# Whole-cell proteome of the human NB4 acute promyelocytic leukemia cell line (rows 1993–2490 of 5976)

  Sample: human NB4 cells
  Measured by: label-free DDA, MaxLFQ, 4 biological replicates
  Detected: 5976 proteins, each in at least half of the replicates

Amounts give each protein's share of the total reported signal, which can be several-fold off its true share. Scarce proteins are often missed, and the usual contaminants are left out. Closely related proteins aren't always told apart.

1993. DAP [P51397]  64 ppm
1994. PPP4R3A [Q6IN85]  64 ppm
1995. YME1L1 [Q96TA2]  64 ppm
1996. ARHGAP15 [Q53QZ3]  64 ppm
1997. CPT2 [P23786]  64 ppm
1998. TSC22D4 [Q9Y3Q8]  64 ppm
1999. MPP1 [Q00013]  64 ppm
2000. NRBP1 [Q9UHY1]  64 ppm
2001. RSF1 [Q96T23]  64 ppm
2002. PRKCB [P05771]  64 ppm
2003. UTRN [P46939]  64 ppm
2004. GINS3 [Q9BRX5]  64 ppm
2005. DR1 [Q01658]  64 ppm
2006. SCAMP2 [O15127]  63 ppm
2007. RTF2 [Q9BY42]  63 ppm
2008. WDFY4 [Q6ZS81]  63 ppm
2009. RILPL2 [Q969X0]  63 ppm
2010. TMED3 [Q9Y3Q3]  63 ppm
2011. REXO2 [Q9Y3B8]  63 ppm
2012. GABPA [Q06546]  63 ppm
2013. STRN4 [Q9NRL3]  63 ppm
2014. KDM3B [Q7LBC6]  63 ppm
2015. COPZ1 [P61923]  63 ppm
2016. SERF2 [P84101]  63 ppm
2017. ITPR1 [Q14643]  63 ppm
2018. CLASP1 [Q7Z460]  63 ppm
2019. SUZ12 [Q15022]  63 ppm
2020. ELF1 [P32519]  63 ppm
2021. BTAF1 [O14981]  62 ppm
2022. DNAJA3 [Q96EY1]  62 ppm
2023. RETN [Q9HD89]  62 ppm
2024. STX7 [O15400]  62 ppm
2025. LAS1L [Q9Y4W2]  62 ppm
2026. SCRIB [Q14160]  62 ppm
2027. RPF2 [Q9H7B2]  62 ppm
2028. SCAF11 [Q99590]  62 ppm
2029. THOC5 [Q13769]  62 ppm
2030. LSM3 [P62310]  62 ppm
2031. LSM6 [P62312]  62 ppm
2032. CDK2 [P24941]  62 ppm
2033. AAMP [Q13685]  62 ppm
2034. UTP4 [Q969X6]  62 ppm
2035. ENOPH1 [Q9UHY7]  62 ppm
2036. OGFOD1 [Q8N543]  62 ppm
2037. PCYT2 [Q99447]  62 ppm
2038. DHCR7 [Q9UBM7]  62 ppm
2039. USP11 [P51784]  62 ppm
2040. CUX1 [P39880]  62 ppm
2041. GCDH [Q92947]  61 ppm
2042. EML4 [Q9HC35]  61 ppm
2043. CRNKL1 [Q9BZJ0]  61 ppm
2044. PGP [A6NDG6]  61 ppm
2045. BRI3BP [Q8WY22]  61 ppm
2046. HOMER3 [Q9NSC5]  61 ppm
2047. EXOSC4 [Q9NPD3]  61 ppm
2048. SH3GLB1 [Q9Y371]  61 ppm
2049. HSPA14 [Q0VDF9]  61 ppm
2050. FAM50A [Q14320]  61 ppm
2051. ARSB [P15848]  61 ppm
2052. CPPED1 [Q9BRF8]  61 ppm
2053. KIF2A [O00139]  61 ppm
2054. RRP7A [Q9Y3A4]  61 ppm
2055. TMCO1 [Q9UM00]  61 ppm
2056. CTSW [P56202]  61 ppm
2057. ARL6IP5 [O75915]  61 ppm
2058. NOL11 [Q9H8H0]  61 ppm
2059. WASHC2A [Q641Q2]  60 ppm
2060. DUS3L [Q96G46]  60 ppm
2061. ARHGAP25 [P42331]  60 ppm
2062. CUTA [O60888]  60 ppm
2063. POLE3 [Q9NRF9]  60 ppm
2064. PPP2R1B [P30154]  60 ppm
2065. MAP2K2 [P36507]  60 ppm
2066. SEC24D [O94855]  60 ppm
2067. ZC3HC1 [Q86WB0]  60 ppm
2068. ZC3H14 [Q6PJT7]  60 ppm
2069. GTPBP1 [O00178]  60 ppm
2070. USP4 [Q13107]  60 ppm
2071. ANXA8 [P13928]  60 ppm
2072. MAGED2 [Q9UNF1]  60 ppm
2073. GTF3C4 [Q9UKN8]  59 ppm
2074. IMPA1 [P29218]  59 ppm
2075. BIRC6 [Q9NR09]  59 ppm
2076. ACBD3 [Q9H3P7]  59 ppm
2077. DCUN1D5 [Q9BTE7]  59 ppm
2078. METTL3 [Q86U44]  59 ppm
2079. PPIL4 [Q8WUA2]  59 ppm
2080. RSU1 [Q15404]  59 ppm
2081. SYPL1 [Q16563]  59 ppm
2082. ATAD2 [Q6PL18]  59 ppm
2083. PIGS [Q96S52]  59 ppm
2084. PPM1A [P35813]  59 ppm
2085. INTS3 [Q68E01]  59 ppm
2086. CWC15 [Q9P013]  59 ppm
2087. MYG1 [Q9HB07]  59 ppm
2088. NADK2 [Q4G0N4]  59 ppm
2089. DARS2 [Q6PI48]  59 ppm
2090. GCLM [P48507]  59 ppm
2091. NTPCR [Q9BSD7]  59 ppm
2092. PPP1R9B [Q96SB3]  59 ppm
2093. HLA-B [P01889]  59 ppm
2094. PSMF1 [Q92530]  59 ppm
2095. BRD3 [Q15059]  59 ppm
2096. NDUFA13 [Q9P0J0]  59 ppm
2097. REPS1 [Q96D71]  59 ppm
2098. MYO1B [O43795]  59 ppm
2099. PRTN3 [P24158]  58 ppm
2100. PCID2 [Q5JVF3]  58 ppm
2101. VIRMA [Q69YN4]  58 ppm
2102. MRPS30 [Q9NP92]  58 ppm
2103. LAMTOR1 [Q6IAA8]  58 ppm
2104. POLE [Q07864]  58 ppm
2105. MRPS2 [Q9Y399]  58 ppm
2106. ABCF3 [Q9NUQ8]  58 ppm
2107. MYO9B [Q13459]  58 ppm
2108. UQCRQ [O14949]  58 ppm
2109. STX4 [Q12846]  58 ppm
2110. ARHGEF7 [Q14155]  58 ppm
2111. CTSH [P09668]  58 ppm
2112. ARHGEF18 [Q6ZSZ5]  58 ppm
2113. PRPS2 [P11908]  58 ppm
2114. PUM1 [Q14671]  58 ppm
2115. FANCD2 [Q9BXW9]  58 ppm
2116. ECHDC1 [Q9NTX5]  58 ppm
2117. HERC2 [O95714]  58 ppm
2118. HEBP2 [Q9Y5Z4]  58 ppm
2119. MCFD2 [Q8NI22]  58 ppm
2120. DIMT1 [Q9UNQ2]  57 ppm
2121. LSP1 [P33241]  57 ppm
2122. HTT [P42858]  57 ppm
2123. KIF15 [Q9NS87]  57 ppm
2124. SLC27A2 [O14975]  57 ppm
2125. SFXN1 [Q9H9B4]  57 ppm
2126. SPG7 [Q9UQ90]  57 ppm
2127. FAF2 [Q96CS3]  57 ppm
2128. LPCAT1 [Q8NF37]  57 ppm
2129. S100A10 [P60903]  57 ppm
2130. AKAP9 [Q99996]  57 ppm
2131. CSTF1 [Q05048]  57 ppm
2132. RAB3GAP2 [Q9H2M9]  57 ppm
2133. MFAP1 [P55081]  57 ppm
2134. ATP6V0A2 [Q9Y487]  57 ppm
2135. SPEN [Q96T58]  57 ppm
2136. DYNLRB1 [Q9NP97]  57 ppm
2137. ITGA6 [P23229]  57 ppm, detected in 3 of 4
2138. MRPS31 [Q92665]  57 ppm
2139. HECTD1 [Q9ULT8]  57 ppm
2140. PTK2B [Q14289]  57 ppm
2141. PIK3R4 [Q99570]  57 ppm
2142. EXOC3 [O60645]  57 ppm
2143. EXOC5 [O00471]  57 ppm
2144. NEDD8 [F8VSA6]  57 ppm
2145. SFSWAP [Q12872]  56 ppm
2146. CUL5 [Q93034]  56 ppm
2147. FKBP9 [O95302]  56 ppm, detected in 3 of 4
2148. PAPSS1 [O43252]  56 ppm
2149. NT5DC2 [Q9H857]  56 ppm
2150. EMG1 [Q92979]  56 ppm
2151. CCDC22 [O60826]  56 ppm
2152. CYBB [P04839]  56 ppm
2153. C19orf53 [Q9UNZ5]  56 ppm
2154. OGFOD2 [Q6N063]  56 ppm, detected in 2 of 4
2155. UBE3A [Q05086]  56 ppm
2156. DNAJB6 [O75190]  56 ppm
2157. CDK4 [P11802]  56 ppm
2158. NUDCD3 [Q8IVD9]  56 ppm
2159. SLC25A11 [Q02978]  56 ppm
2160. RHOXF2 [Q9BQY4]  56 ppm
2161. NIPSNAP1 [Q9BPW8]  56 ppm
2162. VAV1 [P15498]  56 ppm
2163. UAP1 [Q16222]  56 ppm
2164. PTRHD1 [Q6GMV3]  56 ppm
2165. ATP5ME [P56385]  56 ppm
2166. DIABLO [Q9NR28]  56 ppm
2167. RPP30 [P78346]  55 ppm
2168. TIMM8B [Q9Y5J9]  55 ppm
2169. CEP72 [Q9P209]  55 ppm, detected in 3 of 4
2170. LARS2 [Q15031]  55 ppm
2171. IPO11 [Q9UI26]  55 ppm
2172. ZNF598 [Q86UK7]  55 ppm
2173. EXOC2 [Q96KP1]  55 ppm
2174. NUDCD2 [Q8WVJ2]  55 ppm
2175. ADISSP [Q9GZN8]  55 ppm
2176. HGH1 [Q9BTY7]  55 ppm
2177. TSR1 [Q2NL82]  55 ppm
2178. TKFC [Q3LXA3]  55 ppm
2179. WIPF1 [O43516]  55 ppm
2180. DDX10 [Q13206]  55 ppm
2181. LYN [P07948]  55 ppm
2182. EIF2B4 [Q9UI10]  55 ppm
2183. UTP6 [Q9NYH9]  55 ppm
2184. CTSS [P25774]  55 ppm
2185. MAGT1 [Q9H0U3]  55 ppm
2186. SLC25A22 [Q9H936]  55 ppm
2187. HLTF [Q14527]  55 ppm
2188. EPS15 [P42566]  54 ppm
2189. UFC1 [Q9Y3C8]  54 ppm
2190. LPXN [O60711]  54 ppm
2191. MTOR [P42345]  54 ppm
2192. PSMG1 [O95456]  54 ppm
2193. LRRC40 [Q9H9A6]  54 ppm
2194. PPIL1 [Q9Y3C6]  54 ppm
2195. AFG2A [Q8NB90]  54 ppm
2196. PALM2AKAP2 [Q9Y2D5]  54 ppm
2197. NARS2 [Q96I59]  54 ppm
2198. PIN4 [Q9Y237]  54 ppm
2199. RNMT [O43148]  54 ppm
2200. MRPL13 [Q9BYD1]  54 ppm
2201. AAAS [Q9NRG9]  54 ppm
2202. WDR5 [P61964]  54 ppm
2203. TMX2 [Q9Y320]  54 ppm
2204. F5H0B0  54 ppm
2205. SDF2L1 [Q9HCN8]  54 ppm
2206. GALNT2 [Q10471]  54 ppm
2207. PRKAA1 [Q13131]  54 ppm
2208. PHPT1 [Q9NRX4]  54 ppm
2209. NCOA5 [Q9HCD5]  54 ppm
2210. IDH3G [P51553]  54 ppm
2211. PC [P11498]  54 ppm
2212. FLOT1 [O75955]  54 ppm
2213. ANKLE2 [Q86XL3]  54 ppm
2214. CENPV [Q7Z7K6]  53 ppm
2215. HIKESHI [Q53FT3]  53 ppm
2216. DNAJC11 [Q9NVH1]  53 ppm
2217. PAK1IP1 [Q9NWT1]  53 ppm
2218. APOE [P02649]  53 ppm
2219. TRMT1 [Q9NXH9]  53 ppm
2220. ETHE1 [O95571]  53 ppm
2221. EXOSC7 [Q15024]  53 ppm
2222. TFIP11 [Q9UBB9]  53 ppm
2223. NT5DC1 [Q5TFE4]  53 ppm
2224. DERA [Q9Y315]  53 ppm
2225. SCPEP1 [Q9HB40]  53 ppm
2226. PYM1 [Q9BRP8]  53 ppm
2227. VCPIP1 [Q96JH7]  53 ppm
2228. PPIH [O43447]  53 ppm
2229. REEP5 [Q00765]  53 ppm
2230. STRN [O43815]  53 ppm
2231. CDKN2AIP [Q9NXV6]  53 ppm
2232. CHLSN [Q9BRJ6]  53 ppm
2233. CSTF2 [P33240]  53 ppm
2234. SNX6 [Q9UNH7]  53 ppm
2235. RBM6 [P78332]  53 ppm
2236. KDELR1 [P24390]  53 ppm
2237. USP48 [Q86UV5]  53 ppm
2238. PRPF38B [Q5VTL8]  53 ppm
2239. FTO [Q9C0B1]  53 ppm
2240. OSTF1 [Q92882]  53 ppm
2241. MFSD10 [Q14728]  53 ppm
2242. CCDC88A [Q3V6T2]  52 ppm
2243. PHKB [Q93100]  52 ppm
2244. BPNT1 [O95861]  52 ppm
2245. ABHD14B [Q96IU4]  52 ppm
2246. GATAD2B [Q8WXI9]  52 ppm
2247. ZMYND8 [Q9ULU4]  52 ppm
2248. GOLIM4 [O00461]  52 ppm
2249. MRPS7 [Q9Y2R9]  52 ppm
2250. MRPL45 [Q9BRJ2]  52 ppm
2251. PAPOLA [P51003]  52 ppm
2252. PHIP [Q8WWQ0]  52 ppm
2253. COPS6 [Q7L5N1]  52 ppm
2254. COX7A2 [P14406]  52 ppm
2255. MAVS [Q7Z434]  52 ppm
2256. ISY1 [Q9ULR0]  52 ppm
2257. DDX51 [Q8N8A6]  52 ppm
2258. RMC1 [Q96DM3]  52 ppm
2259. SEC11A [P67812]  52 ppm
2260. PCK2 [Q16822]  52 ppm
2261. UBE4A [Q14139]  52 ppm
2262. SEPHS1 [P49903]  52 ppm
2263. JPT2 [Q9H910]  52 ppm
2264. CYB5A [P00167]  52 ppm
2265. ATP6V1H [Q9UI12]  52 ppm
2266. STXBP3 [O00186]  52 ppm
2267. INPPL1 [O15357]  51 ppm
2268. KPNA6 [O60684]  51 ppm
2269. PFDN4 [Q9NQP4]  51 ppm
2270. HEATR3 [Q7Z4Q2]  51 ppm
2271. MRPL49 [Q13405]  51 ppm
2272. COPS8 [Q99627]  51 ppm
2273. TNPO2 [O14787]  51 ppm
2274. RBM27 [Q9P2N5]  51 ppm
2275. NPTN [Q9Y639]  51 ppm
2276. SCARB1 [Q8WTV0]  51 ppm
2277. SLC1A4 [P43007]  51 ppm
2278. PPM1F [P49593]  51 ppm
2279. MAP4K4 [O95819]  51 ppm
2280. E9PSI1 Transmembrane 9 superfamily member  51 ppm
2281. EIF2B5 [Q13144]  51 ppm
2282. UTP18 [Q9Y5J1]  51 ppm
2283. MRPS23 [Q9Y3D9]  51 ppm
2284. MRPL15 [Q9P015]  51 ppm
2285. SEC62 [Q99442]  51 ppm
2286. P3H1 [Q32P28]  51 ppm
2287. UCK2 [Q9BZX2]  51 ppm
2288. SEH1L [Q96EE3]  51 ppm
2289. IGBP1 [P78318]  51 ppm
2290. TIMM9 [Q9Y5J7]  51 ppm
2291. SSU72 [Q9NP77]  51 ppm
2292. ABCD3 [P28288]  51 ppm
2293. PHF3 [Q92576]  51 ppm
2294. MRPL39 [Q9NYK5]  51 ppm
2295. NIPSNAP3A [Q9UFN0]  51 ppm
2296. GPKOW [Q92917]  51 ppm
2297. CHD1L [Q86WJ1]  51 ppm
2298. PLBD2 [Q8NHP8]  51 ppm
2299. TRIP6 [Q15654]  50 ppm
2300. PRIM1 [P49642]  50 ppm
2301. CASP2 [P42575]  50 ppm
2302. PHF6 [Q8IWS0]  50 ppm
2303. GLA [P06280]  50 ppm
2304. ALDH5A1 [P51649]  50 ppm
2305. KIFBP [Q96EK5]  50 ppm
2306. KIF22 [Q14807]  50 ppm
2307. IRAG2 [Q12912]  50 ppm
2308. ME1 [P48163]  50 ppm
2309. RBM12B [Q8IXT5]  50 ppm
2310. DDI2 [Q5TDH0]  50 ppm
2311. DCK [P27707]  50 ppm
2312. CMSS1 [Q9BQ75]  50 ppm
2313. IFI16 [Q16666]  50 ppm
2314. ZC3H7A [Q8IWR0]  50 ppm
2315. NMD3 [Q96D46]  50 ppm
2316. UFD1 [Q92890]  50 ppm
2317. DOCK11 [Q5JSL3]  50 ppm
2318. DCAF7 [P61962]  50 ppm
2319. ENY2 [Q9NPA8]  50 ppm
2320. CIP2A [Q8TCG1]  50 ppm
2321. EXOC7 [Q9UPT5]  50 ppm
2322. PLIN2 [Q99541]  50 ppm
2323. HGS [O14964]  50 ppm
2324. DDAH2 [O95865]  49 ppm
2325. STIM1 [Q13586]  49 ppm
2326. FLYWCH2 [Q96CP2]  49 ppm
2327. KDM2A [Q9Y2K7]  49 ppm
2328. GYG1 [P46976]  49 ppm
2329. LZTFL1 [Q9NQ48]  49 ppm
2330. RNASEH2C [Q8TDP1]  49 ppm
2331. GOLGA2 [Q08379]  49 ppm
2332. LSM14B [Q9BX40]  49 ppm
2333. PARN [O95453]  49 ppm
2334. UTP15 [Q8TED0]  49 ppm
2335. CUL4B [Q13620]  49 ppm
2336. SSR3 [Q9UNL2]  49 ppm
2337. PIGT [Q969N2]  49 ppm
2338. GLYR1 [Q49A26]  49 ppm
2339. PPP1CB [P62140]  49 ppm
2340. TBXAS1 [P24557]  49 ppm
2341. CKAP2 [Q8WWK9]  49 ppm
2342. TELO2 [Q9Y4R8]  49 ppm
2343. RTCA [O00442]  49 ppm
2344. CERS2 [Q96G23]  49 ppm
2345. FGD3 [Q5JSP0]  49 ppm
2346. CSTF3 [Q12996]  49 ppm
2347. CXXC1 [Q9P0U4]  49 ppm
2348. SCAMP1 [O15126]  49 ppm
2349. IWS1 [Q96ST2]  49 ppm
2350. NDRG1 [Q92597]  49 ppm
2351. PTPN7 [P35236]  49 ppm
2352. FRYL [O94915]  49 ppm
2353. AATF [Q9NY61]  49 ppm
2354. MORC3 [Q14149]  48 ppm
2355. LSG1 [Q9H089]  48 ppm
2356. MRPS18A [Q9NVS2]  48 ppm
2357. NOP9 [Q86U38]  48 ppm
2358. ZNF512 [Q96ME7]  48 ppm
2359. TRAPPC3 [O43617]  48 ppm
2360. BRD2 [P25440]  48 ppm
2361. NUP58 [Q9BVL2]  48 ppm
2362. PKN1 [Q16512]  48 ppm
2363. MAPKAPK2 [P49137]  48 ppm
2364. RASSF2 [P50749]  48 ppm
2365. DCUN1D1 [Q96GG9]  48 ppm
2366. ASNS [P08243]  48 ppm
2367. SHOC2 [Q9UQ13]  48 ppm
2368. TXLNG [Q9NUQ3]  48 ppm
2369. MYH10 [P35580]  48 ppm
2370. SPR [P35270]  48 ppm
2371. POLR2E [P19388]  48 ppm
2372. GNAI3 [P08754]  48 ppm
2373. PPP6C [O00743]  48 ppm
2374. CTSA [P10619]  48 ppm
2375. LEMD2 [Q8NC56]  48 ppm
2376. POLE4 [Q9NR33]  48 ppm
2377. VPS13C [Q709C8]  48 ppm
2378. WRN [Q14191]  48 ppm
2379. NDUFA7 [O95182]  48 ppm
2380. GUSB [P08236]  48 ppm
2381. RAB11B [Q15907]  48 ppm
2382. GMPPA [Q96IJ6]  48 ppm
2383. ATP6V0D1 [P61421]  48 ppm
2384. AGFG1 [P52594]  47 ppm
2385. MRPL44 [Q9H9J2]  47 ppm
2386. CCDC91 [Q7Z6B0]  47 ppm
2387. TMEM97 [Q5BJF2]  47 ppm
2388. PRP4K [Q13523]  47 ppm
2389. PTPRJ [Q12913]  47 ppm
2390. CIAO2B [Q9Y3D0]  47 ppm
2391. ISG20L2 [Q9H9L3]  47 ppm
2392. COX6A1 [P12074]  47 ppm
2393. SLC29A1 [Q99808]  47 ppm
2394. POLR1D [Q9Y2S0]  47 ppm
2395. PTPN23 [Q9H3S7]  47 ppm
2396. CDK5RAP3 [Q96JB5]  47 ppm
2397. SMARCB1 [Q12824]  47 ppm
2398. RP2 [O75695]  47 ppm
2399. EFL1 [Q7Z2Z2]  47 ppm
2400. FADD [Q13158]  47 ppm
2401. ARID3A [Q99856]  47 ppm
2402. PHRF1 [Q9P1Y6]  46 ppm
2403. PRKACB [P22694]  46 ppm
2404. GTF3C2 [Q8WUA4]  46 ppm
2405. FAM3C [Q92520]  46 ppm
2406. CTDP1 [Q9Y5B0]  46 ppm
2407. MCCC1 [Q96RQ3]  46 ppm
2408. MRPL19 [P49406]  46 ppm
2409. EIF4G3 [O43432]  46 ppm
2410. SLC2A1 [P11166]  46 ppm
2411. VKORC1L1 [Q8N0U8]  46 ppm
2412. LARP4 [Q71RC2]  46 ppm
2413. QDPR [P09417]  46 ppm
2414. RECQL5 [O94762]  46 ppm
2415. GLRX [P35754]  46 ppm
2416. UBE3C [Q15386]  46 ppm
2417. CREG1 [O75629]  46 ppm
2418. SPCS1 [Q9Y6A9]  46 ppm
2419. DRG2 [P55039]  46 ppm
2420. CNOT9 [Q92600]  46 ppm
2421. SRSF4 [Q08170]  46 ppm
2422. GMIP [Q9P107]  45 ppm
2423. FAF1 [Q9UNN5]  45 ppm
2424. RELA [Q2TAM5]  45 ppm
2425. TARS2 [Q9BW92]  45 ppm
2426. PQBP1 [O60828]  45 ppm
2427. CUL2 [Q13617]  45 ppm
2428. PRPF38A [Q8NAV1]  45 ppm
2429. ANAPC1 [Q9H1A4]  45 ppm
2430. ALDH1B1 [P30837]  45 ppm
2431. ADA [P00813]  45 ppm
2432. HACD3 [Q9P035]  45 ppm
2433. ACOX1 [Q15067]  45 ppm
2434. ANKHD1 [Q8IWZ3]  45 ppm
2435. ACADSB [P45954]  45 ppm
2436. SPCS3 [P61009]  45 ppm
2437. CD63 [P08962]  45 ppm
2438. NIP7 [Q9Y221]  45 ppm
2439. PFKM [P08237]  45 ppm
2440. AARSD1 [Q9BTE6]  45 ppm
2441. MAZ [P56270]  45 ppm
2442. WDR70 [Q9NW82]  45 ppm
2443. CD47 [Q08722]  45 ppm
2444. AHCYL1 [O43865]  45 ppm
2445. SNX27 [Q96L92]  45 ppm
2446. MRPS34 [P82930]  45 ppm
2447. PGRMC2 [O15173]  45 ppm
2448. GID8 [Q9NWU2]  45 ppm
2449. TSG101 [Q99816]  45 ppm
2450. NLN [Q9BYT8]  45 ppm
2451. SIRPA [P78324]  45 ppm
2452. ITM2C [Q9NQX7]  45 ppm
2453. MAPKAPK3 [Q16644]  45 ppm
2454. CTSB [P07858]  45 ppm
2455. RPS27L [Q71UM5]  45 ppm
2456. TERF2 [Q15554]  45 ppm
2457. ERMP1 [Q7Z2K6]  45 ppm
2458. DBR1 [Q9UK59]  45 ppm
2459. HELLS [Q9NRZ9]  45 ppm
2460. GALNT7 [Q86SF2]  44 ppm
2461. WASHC4 [Q2M389]  44 ppm
2462. PRIM2 [P49643]  44 ppm
2463. WDR75 [Q8IWA0]  44 ppm
2464. HPDL [Q96IR7]  44 ppm
2465. UHRF2 [Q96PU4]  44 ppm
2466. UBXN4 [Q92575]  44 ppm
2467. CBX1 [P83916]  44 ppm
2468. MYO5A [Q9Y4I1]  44 ppm
2469. MRPL14 [Q6P1L8]  44 ppm
2470. MRPL53 [Q96EL3]  44 ppm
2471. ERAP1 [Q9NZ08]  44 ppm
2472. CPNE2 [Q96FN4]  44 ppm
2473. OXCT1 [P55809]  44 ppm
2474. MED1 [Q15648]  44 ppm
2475. MGMT [P16455]  44 ppm
2476. YTHDC1 [Q96MU7]  44 ppm
2477. C11orf54 [Q9H0W9]  44 ppm
2478. DDX52 [Q9Y2R4]  44 ppm
2479. TST [Q16762]  44 ppm
2480. KNTC1 [P50748]  44 ppm
2481. GNL3L [Q9NVN8]  44 ppm
2482. IL16 [Q14005]  44 ppm
2483. MRPS35 [P82673]  44 ppm
2484. MICOS13 [Q5XKP0]  44 ppm
2485. NPC2 [P61916]  44 ppm
2486. PNPO [Q9NVS9]  44 ppm
2487. MRPL1 [Q9BYD6]  44 ppm
2488. TMA16 [Q96EY4]  44 ppm
2489. PALS2 [Q9NZW5]  44 ppm
2490. WTAP [Q15007]  44 ppm